Title: TonB-dependent receptor (PA2289) in Pseudomonas aeruginosa

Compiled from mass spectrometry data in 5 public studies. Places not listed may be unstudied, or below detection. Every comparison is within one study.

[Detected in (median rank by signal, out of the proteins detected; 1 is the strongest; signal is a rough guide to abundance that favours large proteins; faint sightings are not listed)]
cultured cells (Pseudomonas aeruginosa with Pseudomonas phage phiKZ): rank 1600 of 3000 (2 studies, 1400 to 1800)
cultured cells (Pseudomonas aeruginosa with Pseudomonas phage WCHPA-P1): rank 1800 of 3400 (1 study)
cultured cells: rank 2000 of 3700 (2 studies, 1300 to 2800)

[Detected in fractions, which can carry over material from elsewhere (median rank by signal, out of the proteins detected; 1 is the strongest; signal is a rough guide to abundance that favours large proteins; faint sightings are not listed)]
cultured cells, membranes: rank 120 of 430 (1 study)